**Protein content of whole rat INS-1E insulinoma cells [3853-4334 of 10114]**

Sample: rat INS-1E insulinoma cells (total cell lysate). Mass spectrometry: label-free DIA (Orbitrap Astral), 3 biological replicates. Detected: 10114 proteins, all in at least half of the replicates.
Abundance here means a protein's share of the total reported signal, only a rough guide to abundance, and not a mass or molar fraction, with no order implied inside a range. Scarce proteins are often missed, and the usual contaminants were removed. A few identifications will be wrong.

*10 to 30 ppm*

| symbol | protein |
| --- | --- |
| AABR07037520.1 | Trophinin |
| AABR07046707.1 | Double-stranded RNA-binding protein Staufen homolog 2 |
| Abca2 | ATP-binding cassette sub-family A member 2 |
| Abcb8 | Mitochondrial potassium channel ATP-binding subunit |
| Abcc1 | Multidrug resistance-associated protein 1 |
| Abcc4 | ATP binding cassette subfamily C member 4 |
| Abraxas1 | BRCA1-A complex subunit Abraxas 1 |
| Accs | 1-aminocyclopropane-1-carboxylate synthase-like |
| Acot2 | Acyl-coenzyme A thioesterase 2, mitochondrial |
| Acot3 | Acyl-CoA thioesterase 3 |
| Acox1 | Peroxisomal acyl-coenzyme A oxidase 1 |
| Acsl3 | Fatty acid CoA ligase Acsl3 |
| Acta1 | Actin, alpha skeletal muscle |
| Ado | 2-aminoethanethiol dioxygenase |
| Adpgk | ADP-dependent glucokinase |
| Aen | Apoptosis-enhancing nuclease |
| Aftph | Aftiphilin |
| Agpat5 | 1-acylglycerol-3-phosphate O-acyltransferase 5 |
| Ak6 | Adenylate kinase isoenzyme 6 |
| Akap12 | A-kinase anchor protein 12 |
| Akr1c12 | Aldo-keto reductase family 1, member C12 |
| Aktip | AKT-interacting protein |
| Alg3 | Dol-P-Man:Man(5)GlcNAc(2)-PP-Dol alpha-1,3-mannosyltransferase |
| Angptl8 | Angiopoietin-like 8 |
| Ankle2 | Ankyrin repeat and LEM domain-containing protein 2 |
| Apaf1 | Apoptotic protease-activating factor 1 |
| Arhgap33 | Rho GTPase-activating protein 33 |
| Arhgef11 | Rho guanine nucleotide exchange factor 11 |
| Arih1 | RBR-type E3 ubiquitin transferase |
| Aspscr1 | ASPSCR1 tether for SLC2A4, UBX domain containing |
| Atf6 | Cyclic AMP-dependent transcription factor ATF-6 alpha |
| Atp11b | Phospholipid-transporting ATPase |
| Atp2c2 | Calcium-transporting ATPase type 2C member 2 |
| Atp8b1 | Phospholipid-transporting ATPase IC |
| B1WC88 | UPF0729 protein C18orf32 homolog |
| B4galt1 | Beta-1,4-galactosyltransferase |
| Bacc1 | Similar to human chromosome 17 open reading frame 49 |
| Bak1 | Bcl-2 homologous antagonist/killer |
| Bltp3b | Bridge-like lipid transfer protein family member 3B |
| Bpgm | Phosphoglycerate mutase |
| Brd3 | Bromodomain containing 3 |
| Brk1 | Protein BRICK1 |
| Brsk2 | BR serine/threonine kinase 2 |
| Bsn | Bassoon (presynaptic cytomatrix protein) |
| Bud23 | 18S rRNA (guanine-N(7))-methyltransferase |
| C10h17orf75 | Similar to human chromosome 17 open reading frame 75 |
| C1h19orf12 | Similar to human chromosome 19 open reading frame 12 |
| C2cd2l | C2CD2-like |
| C5h1orf174 | Similar to human chromosome 1 open reading frame 174 |
| Camkk1 | Calcium/calmodulin-dependent protein kinase kinase 1 |
| Camlg | Guided entry of tail-anchored proteins factor CAMLG |
| Camsap3 | Calmodulin regulated spectrin-associated protein family, member 3 |
| Cbx4 | Chromobox 4 |
| Ccdc25 | Coiled-coil domain-containing protein 25 |
| Ccny | Cyclin Y |
| Ccp110 | Centriolar coiled-coil protein 110 |
| Cdc34 | Cell division cycle 34, ubiqiutin conjugating enzyme |
| Cdc42bpa | Serine/threonine-protein kinase MRCK alpha |
| Cdh2 | Cadherin-2 |
| Cdk2 | Cyclin-dependent kinase 2 |
| Cdk8 | Cyclin-dependent kinase 8 |
| Cds1 | Phosphatidate cytidylyltransferase 1 |
| Cemip2 | hyaluronoglucosaminidase |
| Cep170b | Centrosomal protein 170B |
| Cers1 | Growth differentiation factor 1 |
| Cfap300 | Cilia- and flagella-associated protein 300 |
| Cfdp1 | Craniofacial development protein 1 |
| Chd1 | Chromodomain helicase DNA binding protein 1 |
| Chka | Choline kinase alpha |
| Chlsn | Cholesin |
| Chmp6 | Charged multivesicular body protein 6 |
| Chuk | Inhibitor of nuclear factor kappa-B kinase subunit alpha |
| Ciao2b | Cytosolic iron-sulfur assembly component 2B |
| Cip2a | Cellular inhibitor of PP2A |
| Clasp2 | Cytoplasmic linker associated protein 2 |
| Cmip | C-Maf-inducing protein |
| Cog7 | Conserved oligomeric Golgi complex subunit 7 |
| Coq6 | Ubiquinone biosynthesis monooxygenase COQ6, mitochondrial |
| Coq8b | Atypical kinase COQ8B, mitochondrial |
| Cpeb4 | Cytoplasmic polyadenylation element binding protein 4 |
| Cpne2 | Copine-2 |
| Cpsf4 | Cleavage and polyadenylation specificity factor subunit 4 |
| Cpt1a | Carnitine O-palmitoyltransferase 1, liver isoform |
| Cry2 | Cryptochrome-2 |
| Csk | Tyrosine-protein kinase CSK |
| Ctnna2 | Catenin alpha-2 |
| Cyb5b | Cytochrome b5 type B |
| Cyth2 | Cytohesin-2 |
| D2hgdh | D-2-hydroxyglutarate dehydrogenase, mitochondrial |
| Daglb | Diacylglycerol lipase-beta |
| Dbr1 | Lariat debranching enzyme |
| Dcaf11 | DDB1- and CUL4-associated factor 11 |
| Ddx24 | ATP-dependent RNA helicase |
| Ddx27 | Probable ATP-dependent RNA helicase DDX27 |
| Ddx49 | Probable ATP-dependent RNA helicase DDX49 |
| Dennd10 | DENN domain containing 10 |
| Dennd5a | DENN domain-containing protein 5A |
| Dhodh | Dihydroorotate dehydrogenase (quinone), mitochondrial |
| Dhps | Deoxyhypusine synthase |
| Dhx37 | DEAH-box helicase 37 |
| Dicer1 | ribonuclease III |
| Dip2b | Disco-interacting protein 2 homolog B |
| Dlg3 | Discs large MAGUK scaffold protein 3 |
| Dnaaf5 | Dynein, axonemal, assembly factor 5 |
| Dnajb2 | DnaJ heat shock protein family (Hsp40) member B2 |
| Dnajc17 | DnaJ homolog subfamily C member 17 |
| Dnajc21 | DnaJ heat shock protein family (Hsp40) member C21 |
| Dnajc5 | DnaJ homolog subfamily C member 5 |
| Dpp6 | A-type potassium channel modulatory protein DPP6 |
| Dym | Dymeclin |
| Dzank1 | Double zinc ribbon and ankyrin repeat-containing protein 1 |
| Dzip3 | RING-type E3 ubiquitin transferase |
| E2f8 | Transcription factor E2F8 |
| Ecd | Ecdysoneless cell cycle regulator |
| Eepd1 | Endonuclease/exonuclease/phosphatase family domain-containing protein 1 |
| Efcab14 | EF-hand calcium binding domain 14 |
| Ehd3 | EH domain-containing protein 3 |
| Ehmt2 | Euchromatic histone lysine methyltransferase 2 |
| Elavl4 | ELAV-like protein 4 |
| Emc10 | ER membrane protein complex subunit 10 |
| Emc6 | ER membrane protein complex subunit 6 |
| Enpp4 | bis(5'-adenosyl)-triphosphatase |
| ENSRNOG00000062438 | Importin N-terminal domain-containing protein |
| Epdr1 | Mammalian ependymin-related protein 1 |
| Ephx1 | Epoxide hydrolase 1 |
| Epn2 | Epsin 2 |
| Ergic3 | Endoplasmic reticulum-Golgi intermediate compartment protein |
| Esf1 | ESF1 homolog |
| Etl4 | Enhancer trap locus 4 |
| Exosc9 | Exosome complex component RRP45 |
| Ezh2 | Histone-lysine N-methyltransferase EZH2 |
| Fadd | FAS-associated death domain protein |
| Fads6 | Fatty acid desaturase 6 |
| Fam135b | Family with sequence similarity 135, member B |
| Fam151a | Protein FAM151A |
| Fam174b | Family with sequence similarity 174, member B |
| Fam83h | Family with sequence similarity 83, member H |
| Fam8a1 | Family with sequence similarity 8, member A1 |
| Fblim1 | Filamin binding LIM protein 1 |
| Fbxl14 | F-box/LRR-repeat protein 14 |
| Fbxl17 | F-box and leucine-rich repeat protein 17 |
| Fbxo21 | F-box protein 21 |
| Fbxo22 | F-box protein 22 |
| Fcho2 | F-BAR domain only protein 2 |
| Fgl2 | Fibrinogen-like 2 |
| Flot1 | Flotillin-1 |
| Gadd45gip1 | Large ribosomal subunit protein mL64 |
| Gba2 | Non-lysosomal glucosylceramidase |
| Gbp7 | Guanylate binding protein 7 |
| Gcc1 | GRIP and coiled-coil domain-containing protein 1 |
| Gcfc2 | GC-rich sequence DNA-binding factor 2 |
| Gck | Hexokinase-4 |
| Gdpgp1 | GDP-D-glucose phosphorylase 1 |
| Gfm2 | Ribosome-releasing factor 2, mitochondrial |
| Ggact | Gamma-glutamylaminecyclotransferase |
| Ghdc | GH3 domain containing |
| Git2 | ARF GTPase-activating protein GIT2 |
| Gnl2 | Nucleolar GTP-binding protein 2 |
| Gnl3l | G protein nucleolar 3 like |
| Golga4 | Golgin A4 |
| Golim4 | Golgi integral membrane protein 4 |
| Golph3l | Golgi phosphoprotein 3-like |
| Gphn | Gephyrin |
| Gpt2 | alanine transaminase |
| Grn | Granulin precursor |
| Hdac4 | Histone deacetylase 4 |
| Hddc2 | 5'-deoxynucleotidase HDDC2 |
| Hdgfl3 | HDGF like 3 |
| Heatr3 | HEAT repeat-containing protein 3 |
| Hectd1 | E3 ubiquitin-protein ligase |
| Hells | Proliferation-associated SNF2-like protein |
| Hmgcl | Hydroxymethylglutaryl-CoA lyase, mitochondrial |
| Homer1 | Homer protein homolog 1 |
| Hook1 | Hook microtubule-tethering protein 1 |
| Hpse | Heparanase |
| Hs2st1 | Heparan sulfate 2-O-sulfotransferase 1 |
| Ift74 | Intraflagellar transport 74 |
| Igfbp7 | Insulin-like growth factor binding protein 7 |
| Impact | Protein IMPACT |
| Inppl1 | Phosphatidylinositol 3,4,5-trisphosphate 5-phosphatase 2 |
| Insm1 | INSM transcriptional repressor 1 |
| Ints10 | Integrator complex subunit 10 |
| Ints14 | Integrator complex subunit 14 |
| Ints8 | Integrator complex subunit 8 |
| Ints9 | Integrator complex subunit 9 |
| Iqcb1 | IQ calmodulin-binding motif-containing protein 1 |
| Irak1 | Interleukin-1 receptor-associated kinase 1 |
| Itgav | Integrin subunit alpha V |
| Jup | Junction plakoglobin |
| Kat2a | Histone acetyltransferase |
| Kctd16 | Potassium channel tetramerization domain containing 16 |
| Kdm2a | [histone H3]-dimethyl-L-lysine(36) demethylase |
| Khdrbs3 | KH RNA binding domain containing, signal transduction associated 3 |
| Kifap3 | Kinesin-associated protein 3 |
| Kifc1 | Kinesin-like protein KIFC1 |
| Kin | DNA/RNA-binding protein KIN17 |
| Klhl3 | Kelch-like protein 3 |
| Kntc1 | Kinetochore associated 1 |
| Kptn | KICSTOR complex protein kaptin |
| Lamtor3 | Ragulator complex protein LAMTOR3 |
| Lbr | Delta(14)-sterol reductase LBR |
| Ldlr | Low-density lipoprotein receptor |
| Leng8 | Leukocyte receptor cluster member 8 |
| Leng9 | Leukocyte receptor cluster member 9 |
| Lig1 | DNA ligase |
| Lmbrd1 | Lysosomal cobalamin transport escort protein LMBD1 |
| LOC134484029 | PWWP domain containing 4 |
| Lpcat2 | Lysophosphatidylcholine acyltransferase 2 |
| Lpin1 | phosphatidate phosphatase |
| Lrrc57 | Leucine-rich repeat-containing protein 57 |
| Lrrc8a | Volume-regulated anion channel subunit LRRC8A |
| Lrrfip2 | Leucine-rich repeat flightless-interacting protein 2 |
| Ltbp1 | Tetratricopeptide repeat protein 27 |
| Ltv1 | Protein LTV1 homolog |
| Mad1l1 | Mitotic arrest deficient 1 like 1 |
| Maip1 | m-AAA protease-interacting protein 1, mitochondrial |
| Man2b2 | Alpha-mannosidase |
| Manba | Beta-mannosidase |
| Map3k15 | mitogen-activated protein kinase kinase kinase |
| Map3k7 | Mitogen-activated protein kinase kinase kinase 7 |
| Marchf5 | E3 ubiquitin-protein ligase MARCHF5 |
| Matn2 | Matrilin 2 |
| Mavs | Mitochondrial antiviral-signaling protein |
| Mcrip1 | Mapk-regulated corepressor-interacting protein 1 |
| Med1 | Mediator of RNA polymerase II transcription subunit 1 |
| Med17 | Mediator of RNA polymerase II transcription subunit 17 |
| Med19 | Mediator of RNA polymerase II transcription subunit 19 |
| Med24 | Mediator of RNA polymerase II transcription subunit 24 |
| Mepce | RNA methyltransferase |
| Mettl13 | eEF1A lysine and N-terminal methyltransferase |
| Mfge8 | Lactadherin |
| Mfn1 | Mitofusin 1 |
| Mfsd10 | Major facilitator superfamily domain-containing protein 10 |
| Mix23 | Protein MIX23 |
| Mki67 | Marker of proliferation Ki-67 |
| Mmtag2 | Multiple myeloma tumor-associated protein 2 homolog |
| Mpi | Mannose-6-phosphate isomerase |
| Mpnd | MPN domain-containing protein |
| Mrpl18 | Large ribosomal subunit protein uL18m |
| Mrpl2 | Large ribosomal subunit protein uL2m |
| Mrpl33 | Large ribosomal subunit protein bL33m |
| Mrpl40 | Large ribosomal subunit protein mL40 |
| Mrpl55 | Mitochondrial ribosomal protein L55 |
| Mrps11 | Mitochondrial ribosomal protein S11 |
| Mrps18b | Small ribosomal subunit protein mS40 |
| Mrps6 | Small ribosomal subunit protein bS6m |
| Mrto4 | Ribosome assembly factor mrt4 |
| Msra | Mitochondrial peptide methionine sulfoxide reductase |
| Msrb2 | Methionine-R-sulfoxide reductase B2, mitochondrial |
| Mtbp | MDM2 binding protein |
| Mtcl2 | Microtubule crosslinking factor 2 |
| Mtif2 | Translation initiation factor IF-2, mitochondrial |
| Myo7b | Unconventional myosin-VIIb |
| Naa35 | N-alpha-acetyltransferase 35, NatC auxiliary subunit |
| Nadk2 | NAD kinase 2, mitochondrial |
| Nanp | N-acylneuraminate-9-phosphatase |
| Ncbp3 | Nuclear cap-binding protein subunit 3 |
| Ndufaf1 | Complex I intermediate-associated protein 30, mitochondrial |
| Ndufaf7 | Protein arginine methyltransferase NDUFAF7 |
| Nefl | Neurofilament light polypeptide |
| Nfasc | Neurofascin |
| Nfyc | Nuclear transcription factor Y subunit gamma |
| Nle1 | Notchless protein homolog 1 |
| Noc4l | Nucleolar complex protein 4 homolog |
| Nol4 | Nucleolar protein 4 |
| Nom1 | Nucleolar MIF4G domain-containing protein 1 |
| Npdc1 | Neural proliferation differentiation and control protein 1 |
| Nr3c1 | Glucocorticoid receptor |
| Nsd1 | Histone-lysine N-methyltransferase, H3 lysine-36 specific |
| Nsun5 | 28S rRNA (cytosine-C(5))-methyltransferase |
| Nt5c | 5', 3'-nucleotidase, cytosolic |
| Nubp1 | Cytosolic Fe-S cluster assembly factor NUBP1 |
| Nudt16l1 | Tudor-interacting repair regulator protein |
| Nudt19 | Acyl-coenzyme A diphosphatase NUDT19 |
| Nudt9 | ADP-ribose pyrophosphatase, mitochondrial |
| Nup58 | Nucleoporin p58/p45 |
| Nusap1 | Nucleolar and spindle associated protein 1 |
| Odad4 | Outer dynein arm-docking complex subunit 4 |
| Paxbp1 | PAX3 and PAX7 binding protein 1 |
| Paxip1 | PAX-interacting protein 1 |
| Pcbd1 | Pterin-4-alpha-carbinolamine dehydratase |
| Pcif1 | Phosphorylated CTD interacting factor 1 |
| Pcmtd2 | Protein-L-isoaspartate (D-aspartate) O-methyltransferase domain containing 2 |
| Pctp | Phosphatidylcholine transfer protein |
| Pde4d | 3',5'-cyclic-AMP phosphodiesterase 4D |
| Pex16 | Peroxisomal membrane protein PEX16 |
| Pfdn4 | Prefoldin subunit 4 |
| Pfdn5 | Prefoldin subunit 5 |
| Pfkfb3 | 6-phosphofructo-2-kinase/fructose-2,6-bisphosphatase 3 |
| Pggt1b | Geranylgeranyl transferase type-1 subunit beta |
| Pgm5 | Phosphoglucomutase 5 |
| Pgpep1 | Pyroglutamyl-peptidase 1 |
| Pgs1 | CDP-diacylglycerol--glycerol-3-phosphate 3-phosphatidyltransferase |
| Phax | Phosphorylated adapter RNA export protein |
| Phldb3 | Pleckstrin homology-like domain, family B, member 3 |
| Pigm | GPI alpha-1,4-mannosyltransferase I, catalytic subunit |
| Pip4p1 | Type 1 phosphatidylinositol 4,5-bisphosphate 4-phosphatase |
| Pip4p2 | Type 2 phosphatidylinositol 4,5-bisphosphate 4-phosphatase |
| Pip5k1c | Phosphatidylinositol-4-phosphate 5-kinase type 1 gamma |
| Pitpnc1 | Phosphatidylinositol transfer protein, cytoplasmic 1 |
| Pitpnm1 | Membrane-associated phosphatidylinositol transfer protein 1 |
| Pla2g6 | 85/88 kDa calcium-independent phospholipase A2 |
| Plbd2 | Putative phospholipase B-like 2 |
| Plekhg5 | Pleckstrin homology domain-containing family G member 5 |
| Poglut1 | Protein O-glucosyltransferase 1 |
| Poglut2 | Protein O-glucosyltransferase 2 |
| Polb | DNA polymerase beta |
| Pold4 | DNA polymerase delta 4, accessory subunit |
| Pole3 | DNA polymerase epsilon subunit 3 |
| Polr3e | RNA polymerase III subunit E |
| Pomgnt2 | Protein O-linked-mannose beta-1,4-N-acetylglucosaminyltransferase 2 |
| Pop1 | POP1 homolog, ribonuclease P/MRP subunit |
| Ppfibp1 | PPFIA binding protein 1 |
| Ppp1r2 | Protein phosphatase inhibitor 2 |
| Ppp2r1b | Serine/threonine-protein phosphatase 2A 65 kDa regulatory subunit A beta isoform |
| Ppp4r3b | Protein phosphatase 4, regulatory subunit 3B |
| Ppwd1 | Peptidylprolyl isomerase domain and WD repeat-containing protein 1 |
| Prkci | Protein kinase C iota type |
| Prorsd1 | PrdX deacylase domain-containing protein 1 |
| Prrc2b | Proline-rich coiled-coil 2B |
| Ptk2b | Protein-tyrosine kinase 2-beta |
| Ptms | Parathymosin |
| Ptpn12 | Tyrosine-protein phosphatase non-receptor type 12 |
| Pum3 | Pumilio homolog 3 |
| Pygl | Glycogen phosphorylase, liver form |
| Pym1 | PYM homolog 1, exon junction complex associated factor |
| Rabep1 | Rab GTPase-binding effector protein 1 |
| Rabgef1 | RAB guanine nucleotide exchange factor 1 |
| Rabl3 | Rab-like protein 3 |
| Rad18 | E3 ubiquitin-protein ligase RAD18 |
| Rad51b | RAD51 paralog B |
| Rbm19 | RNA binding motif protein 19 |
| Rbp1 | Retinol-binding protein 1 |
| Rbpms | RNA-binding protein with multiple splicing |
| Rce1 | CAAX prenyl protease 2 |
| Rdh14 | Retinol dehydrogenase 14 |
| Reep3 | Receptor expression-enhancing protein |
| Rhot2 | Mitochondrial Rho GTPase 2 |
| Ripk1 | Receptor-interacting serine/threonine-protein kinase 1 |
| Rngtt | mRNA-capping enzyme |
| Rps6kb1 | Ribosomal protein S6 kinase beta-1 |
| Rpusd2 | RNA pseudouridine synthase domain containing 2 |
| Rras | Ras-related protein R-Ras |
| Rrp7a | Ribosomal RNA-processing protein 7 homolog A |
| Rsl1d1 | Ribosomal L1 domain-containing protein 1 |
| Rtn1 | Reticulon |
| Rufy1 | RUN and FYVE domain-containing protein 1 |
| Rundc3b | RUN domain-containing protein 3B |
| Rxrb | Retinoid X receptor beta |
| Ryr2 | Ryanodine receptor 2 |
| Sacs | Sacsin molecular chaperone |
| Sap130 | Sin3A associated protein 130 |
| Sbf1 | SET binding factor 1 |
| Sbno1 | Protein strawberry notch homolog 1 |
| Scaf4 | SR-related CTD-associated factor 4 |
| Scg5 | Neuroendocrine protein 7B2 |
| Sdad1 | Protein SDA1 homolog |
| Sdf4 | 45 kDa calcium-binding protein |
| Sec24b | SEC24 homolog B, COPII coat complex component |
| Selenos | Selenoprotein S |
| Senp3 | SUMO specific peptidase 3 |
| Setd1a | [histone H3]-lysine(4) N-methyltransferase |
| Sh3gl2 | Endophilin-A1 |
| Sin3a | Paired amphipathic helix protein Sin3a |
| Sipa1 | Signal-induced proliferation-associated protein 1 |
| Sipa1l3 | Signal-induced proliferation-associated 1 like 3 |
| Slc15a4 | Solute carrier family 15 member 4 |
| Slc24a2 | Sodium/potassium/calcium exchanger 2 |
| Slc25a25 | Solute carrier family 25 member 25 |
| Slc30a9 | Proton-coupled zinc antiporter SLC30A9, mitochondrial |
| Slc66a3 | Solute carrier family 66 member 3 |
| Smarca1 | SWI/SNF related, matrix associated, actin dependent regulator of chromatin, subfamily a, member 1 |
| Smarcc1 | SWI/SNF related, matrix associated, actin dependent regulator of chromatin, subfamily c, member 1 |
| Smc5 | Structural maintenance of chromosomes protein 5 |
| Snap29 | Synaptosomal-associated protein 29 |
| Snap91 | Synaptosome associated protein 91 |
| Snrpc | U1 small nuclear ribonucleoprotein C |
| Sorbs1 | Sorbin and SH3 domain containing 1 |
| Spag7 | Sperm associated antigen 7 |
| Spast | Spastin |
| Spats2 | Spermatogenesis associated, serine-rich 2 |
| Specc1l | Cytospin-A |
| Sphk2 | sphingosine kinase |
| Sptlc1 | Serine palmitoyltransferase 1 |
| Srcap | Snf2-related CREBBP activator protein |
| Srsf10 | Serine and arginine rich splicing factor 10 |
| Ssbp1 | Single-stranded DNA-binding protein, mitochondrial |
| Ssu72 | RNA polymerase II subunit A C-terminal domain phosphatase SSU72 |
| Stim2 | Stromal interaction molecule 2 |
| Stk4 | non-specific serine/threonine protein kinase |
| Stmn3 | Stathmin |
| Stx16 | Syntaxin 16 |
| Suco | SUN domain containing ossification factor |
| Surf6 | Surfeit 6 |
| Suz12 | SUZ12 polycomb repressive complex 2 subunit |
| Syngr1 | Synaptogyrin-1 |
| Synj2bp | Synaptojanin-2-binding protein |
| Syt13 | Synaptotagmin 13 |
| Tab1 | TGF-beta activated kinase 1/MAP3K7 binding protein 1 |
| Taf1 | Transcription initiation factor TFIID subunit |
| Taf5 | Transcription initiation factor TFIID subunit 5 |
| Taf9 | Transcription initiation factor TFIID subunit 9 |
| Tap1 | Antigen peptide transporter 1 |
| Tapt1 | Transmembrane anterior posterior transformation 1 |
| Tasor2 | Transcription activation suppressor family member 2 |
| Tax1bp1 | Tax1-binding protein 1 homolog |
| Tbc1d17 | TBC1 domain family, member 17 |
| Tbcel | Tubulin-specific chaperone cofactor E-like protein |
| Tead1 | TEA domain transcription factor 1 |
| Tgoln2 | Trans-golgi network protein 2 |
| Thumpd3 | THUMP domain containing 3 |
| Tjap1 | Tight junction associated protein 1 |
| Tm7sf2 | Delta(14)-sterol reductase TM7SF2 |
| Tmed8 | GOLD domain-containing protein |
| Tmem102 | Transmembrane protein 102 |
| Tmem163 | Transmembrane protein 163 |
| Tmem164 | Transmembrane protein 164 |
| Tmem181 | RGD1566403 protein |
| Tmem245 | Transmembrane protein 245 |
| Tmem30a | Cell cycle control protein |
| Tmem65 | Transmembrane protein 65 |
| Tmem68 | Transmembrane protein 68 |
| Tmod1 | Tropomodulin 1 |
| Tnfaip8l1 | Tumor necrosis factor alpha-induced protein 8-like protein 1 |
| Tnrc6a | Trinucleotide repeat containing adaptor 6A |
| Tnrc6b | Trinucleotide repeat containing adaptor 6B |
| Tp53bp1 | TP53-binding protein 1 |
| Traf6 | TNF receptor-associated factor 6 |
| Trappc11 | Trafficking protein particle complex subunit 11 |
| Trappc8 | Trafficking protein particle complex subunit 8 |
| Trim2 | Tripartite motif-containing protein 2 |
| Trim24 | RING-type E3 ubiquitin transferase |
| Trim35 | Tripartite motif-containing 35 |
| Trim56 | E3 ubiquitin-protein ligase TRIM56 |
| Trmt1 | tRNA (guanine(26)-N(2))-dimethyltransferase |
| Trmt112 | Multifunctional methyltransferase subunit TRM112-like protein |
| Ttl | Tubulin--tyrosine ligase |
| Tubgcp3 | Tubulin gamma complex component 3 |
| Tyw3 | tRNA wybutosine-synthesizing protein 3 homolog |
| U2af1l4 | Splicing factor U2AF 26 kDa subunit |
| Ubac2 | Ubiquitin-associated domain-containing protein 2 |
| Ubr5 | E3 ubiquitin-protein ligase UBR5 |
| Uhrf2 | E3 ubiquitin-protein ligase UHRF |
| Usf2 | Upstream stimulatory factor 2 |
| Usp24 | ubiquitinyl hydrolase 1 |
| Usp46 | Ubiquitin carboxyl-terminal hydrolase 46 |
| Utp20 | UTP20 small subunit processome component |
| Uvrag | UV radiation resistance associated |
| Uxs1 | UDP-glucuronic acid decarboxylase 1 |
| Vezt | Vezatin |
| Vmp1 | Vacuole membrane protein 1 |
| Vps4a | Vacuolar protein sorting-associated protein 4A |
| Wars2 | tryptophan--tRNA ligase |
| Wdr13 | WD repeat domain 13 |
| Wdr36 | WD repeat domain 36 |
| Wdr48 | WD repeat-containing protein 48 |
| Xrcc4 | DNA repair protein XRCC4 |
| Yeats2 | YEATS domain-containing protein 2 |
| Yeats4 | YEATS domain-containing protein 4 |
| Yif1a | Protein YIF1 |
| Ythdc1 | YTH domain-containing protein 1 |
| Zbtb10 | Zinc finger and BTB domain containing 10 |
| Zc3h11a | C3H1-type domain-containing protein |
| Zc3h7b | Zinc finger CCCH-type containing 7B |
| Zdhhc17 | Palmitoyltransferase ZDHHC17 |
| Zdhhc5 | Palmitoyltransferase ZDHHC5 |
| Zfp346 | Zinc finger protein 346 |
| Zfp462 | Zinc finger protein 462 |
| Zfp516 | Zinc finger protein 516 |
| Zfp646 | Zinc finger protein 646 |
| Zfp800 | Zinc finger protein 800 |
| Zfp952 | Zinc finger protein 952 |
| Zfta | Zinc finger translocation associated |
| Zhx3 | Zinc fingers and homeoboxes protein 3 |
| Zkscan1 | Zinc finger protein with KRAB and SCAN domains 1 |
| Zmiz1 | Zinc finger, MIZ-type containing 1 |
| Zmym4 | Zinc finger MYM-type containing 4 |
| Znf22 | Zinc finger protein 22 |
| Znf574 | Zinc finger protein 574 |
| Znf672 | Zinc finger protein 672 |
| Znfx1 | Zinc finger, NFX1-type containing 1 |
| Zzef1 | Zinc finger ZZ-type and EF-hand domain containing 1 |